## Human A549 lung epithelial cells: low-dose ΔS13 IFN-β variant versus mock at 24 h

ΔS13 is a rare natural human IFN-β variant with a single serine deleted in the N-terminal A helix, a region contacting both receptor chains. It engages IFNAR1/IFNAR2 more strongly than common IFN-β. A549 lung epithelial reporter cells received a low, tag-matched dose of HEK293T-produced ΔS13 for 24 h and were compared with cells given control supernatant.

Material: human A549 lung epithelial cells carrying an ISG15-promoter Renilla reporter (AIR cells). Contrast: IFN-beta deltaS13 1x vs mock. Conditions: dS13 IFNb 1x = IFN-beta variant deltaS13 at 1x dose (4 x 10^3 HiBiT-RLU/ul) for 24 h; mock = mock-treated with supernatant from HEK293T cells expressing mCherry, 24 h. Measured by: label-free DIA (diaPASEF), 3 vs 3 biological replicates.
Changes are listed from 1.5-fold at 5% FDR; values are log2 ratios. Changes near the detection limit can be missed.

Of 7959 proteins tested, 97 were higher and none lower in “dS13 IFNb 1x” than in “mock”.

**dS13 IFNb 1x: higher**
IFIT1 (Antiviral innate immune response effector IFIT1): +6.3, 3/3 agree; IFIT3 (Interferon-induced protein with tetratricopeptide repeats 3): +5.3, 3/3 agree; HERC6 (Probable E3 ubiquitin-protein ligase HERC6): +4.3, 3/3 agree; RIGI (Antiviral innate immune response receptor RIG-I): +4.1, 3/3 agree; SAMD9 (Sterile alpha motif domain-containing protein 9): +3.9, 3/3 agree; UBE2L6 (Ubiquitin/ISG15-conjugating enzyme E2 L6): +3.6, 3/3 agree; IFITM1 (Interferon-induced transmembrane protein 1): +3.4, 3/3 agree; DDX60 (Probable ATP-dependent RNA helicase DDX60): +3.4, 3/3 agree; OAS1 (2'-5'-oligoadenylate synthase 1): +3.4, 3/3 agree; HELZ2 (3'-5' exoribonuclease HELZ2): +3.3, 3/3 agree; SP110 (Sp110 nuclear body protein): +3.2, 3/3 agree; PARP9 (Protein mono-ADP-ribosyltransferase PARP9): +3.1, 3/3 agree; HERC5 (E3 ISG15--protein ligase HERC5): +2.9, 3/3 agree; IRF9 (Interferon regulatory factor 9): +2.9, 3/3 agree; DTX3L (E3 ubiquitin-protein ligase DTX3L): +2.8, 3/3 agree; TRANK1 (TPR and ankyrin repeat-containing protein 1): +2.8, 3/3 agree; TRIM14 (Tripartite motif-containing protein 14): +2.6, 3/3 agree.
DDX60L (Probable ATP-dependent RNA helicase DDX60-like): +2.5, 3/3 agree; ISG20 (Interferon-stimulated gene 20 kDa protein): +2.5, 3/3 agree; OAS3 (2'-5'-oligoadenylate synthase 3): +2.4, 3/3 agree; SHFL (Shiftless antiviral inhibitor of ribosomal frameshifting protein): +2.3, 3/3 agree; PARP14 (Protein mono-ADP-ribosyltransferase PARP14): +2.2, 3/3 agree; HLA-C (HLA class I histocompatibility antigen, C alpha chain): +2.2, 3/3 agree; PSMB10 (Proteasome subunit beta type-10): +2.2, 3/3 agree; TYMP (Thymidine phosphorylase): +2.2, 3/3 agree; SAMHD1 (Deoxynucleoside triphosphate triphosphohydrolase SAMHD1): +2.1, 3/3 agree; TRIM21 (E3 ubiquitin-protein ligase TRIM21): +2.1, 3/3 agree; PSMB9 (Proteasome subunit beta type-9): +2.0, 3/3 agree; STAT1 (Signal transducer and activator of transcription 1-alpha/beta): +2.0, 3/3 agree; STAT2 (Signal transducer and activator of transcription 2): +2.0, 3/3 agree; PSMB8 (Proteasome subunit beta type-8): +1.9, 3/3 agree; PML (Protein PML): +1.9, 3/3 agree; TAPBP (Tapasin): +1.8, 3/3 agree; PARP12 (Protein mono-ADP-ribosyltransferase PARP12): +1.8, 3/3 agree.
SP100 (Nuclear autoantigen Sp-100): +1.8, 3/3 agree; IFIT5 (Interferon-induced protein with tetratricopeptide repeats 5): +1.7, 3/3 agree; TAP1 (Antigen peptide transporter 1): +1.7, 3/3 agree; TAPBPL (Tapasin-related protein): +1.7, 3/3 agree; TAP2 (Antigen peptide transporter 2): +1.7, 3/3 agree; APOL2 (Apolipoprotein L2): +1.7, 3/3 agree; PLSCR1 (Phospholipid scramblase 1): +1.6, 3/3 agree; HLA-E (HLA class I histocompatibility antigen, alpha chain E): +1.6, 3/3 agree; LAP3 (Cytosol aminopeptidase): +1.6, 3/3 agree; NT5C3A (Cytosolic 5'-nucleotidase 3A): +1.5, 3/3 agree; LGALS3BP (Galectin-3-binding protein): +1.4, 3/3 agree; IFI35 (Interferon-induced 35 kDa protein): +1.4, 3/3 agree; RNF213 (E3 ubiquitin-protein ligase RNF213): +1.3, 3/3 agree; NMI (N-myc-interactor): +1.3, 3/3 agree; EIF2AK2 (Interferon-induced, double-stranded RNA-activated protein kinase): +1.3, 3/3 agree; TDRD7 (Tudor domain-containing protein 7): +1.2, 3/3 agree; PNPT1 (Polyribonucleotide nucleotidyltransferase 1, mitochondrial): +1.2, 3/3 agree.
TGM2 (Protein-glutamine gamma-glutamyltransferase 2): +1.2, 3/3 agree; CDK18 (Cyclin-dependent kinase 18): +1.2, 3/3 agree; PSME1 (Proteasome activator complex subunit 1): +1.0, 3/3 agree; PRKD2 (Serine/threonine-protein kinase D2): +1.0, 3/3 agree; TRIM25 (E3 ubiquitin/ISG15 ligase TRIM25): +1.0, 3/3 agree; CTSS (Cathepsin S): +0.9, 3/3 agree; OGFR (Opioid growth factor receptor): +0.9, 3/3 agree; PSME2 (Proteasome activator complex subunit 2): +0.8, 3/3 agree; CMTR1 (Cap-specific mRNA (nucleoside-2'-O-)-methyltransferase 1): +0.8, 3/3 agree; RBCK1 (RanBP-type and C3HC4-type zinc finger-containing protein 1): +0.8, 3/3 agree; APOBEC3F (DNA dC->dU-editing enzyme APOBEC-3F): +0.7, 3/3 agree; ERAP1 (Endoplasmic reticulum aminopeptidase 1): +0.7, 3/3 agree; NAPA (Alpha-soluble NSF attachment protein): +0.7, 3/3 agree; ADAR (Double-stranded RNA-specific adenosine deaminase): +0.7, 3/3 agree; RNF31 (E3 ubiquitin-protein ligase RNF31): +0.7, 3/3 agree; ZNFX1 (NFX1-type zinc finger-containing protein 1): +0.6, 3/3 agree; CASP7 (Caspase-7): +0.6, 3/3 agree.
GSDMD (Gasdermin-D): +0.6, 3/3 agree.

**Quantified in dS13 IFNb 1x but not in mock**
MX1 (Interferon-induced GTP-binding protein Mx1): 3/3 replicates; CMPK2 (UMP-CMP kinase 2, mitochondrial): 3/3 replicates; OAS2 (2'-5'-oligoadenylate synthase 2): 3/3 replicates; BST2 (Bone marrow stromal antigen 2): 3/3 replicates; OASL (2'-5'-oligoadenylate synthase-like protein): 3/3 replicates; UBA7 (Ubiquitin-like modifier-activating enzyme 7): 3/3 replicates; TRIM22 (E3 ubiquitin-protein ligase TRIM22): 3/3 replicates; HLA-F (HLA class I histocompatibility antigen, alpha chain F): 3/3 replicates; IRF7 (Interferon regulatory factor 7): 3/3 replicates; IFI44 (Interferon-induced protein 44): 3/3 replicates; THEMIS2 (Protein THEMIS2): 3/3 replicates; GBP1 (Guanylate-binding protein 1): 3/3 replicates; IFI16 (Gamma-interferon-inducible protein 16): 3/3 replicates; XAF1 (XIAP-associated factor 1): 3/3 replicates; MDK (Midkine): 3/3 replicates; SAMD9L (Sterile alpha motif domain-containing protein 9-like): 3/3 replicates; CASP1 (Caspase-1): 3/3 replicates; LAMP3 (Lysosome-associated membrane glycoprotein 3): 3/3 replicates; SP140L (Nuclear body protein SP140-like protein): 3/3 replicates; PLEKHA4 (Pleckstrin homology domain-containing family A member 4): 3/3 replicates; SLC15A3 (Solute carrier family 15 member 3): 3/3 replicates; DHX58 (ATP-dependent RNA helicase DHX58): 3/3 replicates; PARP3 (Protein mono-ADP-ribosyltransferase PARP3): 3/3 replicates; MX2 (Interferon-induced GTP-binding protein Mx2): 3/3 replicates.
RILP (Rab-interacting lysosomal protein): 3/3 replicates; APOL1 (Apolipoprotein L1): 3/3 replicates; CFB (Complement factor B): 3/3 replicates; NLRC5 (Protein NLRC5): 3/3 replicates.

The response is a broad interferon-stimulated gene program with no proteins falling. IFIT1 and IFIT3 rise most. MX1, OAS2, IRF7, GBP1 and IFI16 were not detected in mock cells.